Escherichia coli astB, N-succinylarginine dihydrolase

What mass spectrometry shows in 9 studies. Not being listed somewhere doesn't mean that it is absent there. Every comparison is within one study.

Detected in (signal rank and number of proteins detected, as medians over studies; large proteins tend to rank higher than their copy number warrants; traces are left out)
biofilm: #700 of 2100 (2 studies, 570 to 840)

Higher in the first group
Escherichia coli K-12 MG1655 cells grown in Gutnick minimal medium and nitrogen-starved for 24 h | hfq deletion vs wild type | 1.3× (n=3)
Escherichia coli K-12 MG1655 cultures | 5x rnpA49 amplification vs rnpA49 parent, both at 30 C | 2× (n=2)
Escherichia coli K-12 MG1655 cultures | 5x rnpA49 amplification vs rnpA49 parent, both at 40 C | 1.7× (n=2)
Escherichia coli BW25113 cells grown in Mueller Hinton broth, stationary phase | tolC ybjP double deletion vs wild type, stationary phase | 2.9× (n=3)

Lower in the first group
biofilms of Escherichia coli strain Ec775 | TMN vs water control | 1.5× (n=4)
biofilms of Escherichia coli variant TMN_2 derived from strain Ec723 | TMN vs water control | 2.3× (n=4)
Escherichia coli cells | pta mutant vs wild type | 2.3× (n=3)
Escherichia coli W3110 Δrha cells carrying a rhamnose-inducible expression vector, grown in LB | periplasmic hGH production (DsbA signal peptide) vs empty vector | 4× (n=3)
Escherichia coli W3110 Δrha cells carrying a rhamnose-inducible expression vector, grown in LB | periplasmic hGH production (Hbp signal peptide) vs empty vector | 3.8× (n=3)
Escherichia coli W3110 Δrha cells carrying a rhamnose-inducible expression vector, grown in LB | periplasmic hGH production (OmpA signal peptide) vs empty vector | 3.1× (n=3)
Escherichia coli K-12 MG1655 cultures | lon E240K suppressor vs rnpA49 parent, both at 30 C | 2× (n=2)
Escherichia coli K-12 MG1655 cultures | lon E240K suppressor vs rnpA49 parent, both at 40 C | 1.9× (n=2)
Escherichia coli BLR(DE3) cells grown in Luria Bertani broth | stationary phase (22 h) vs exponential phase (3 h) | 4.2× (n=5)

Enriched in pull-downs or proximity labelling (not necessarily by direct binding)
soluble lysate of Escherichia coli on Ni-NTA columns | Resc4 pull-down vs column without bait | 4.5× (n=2)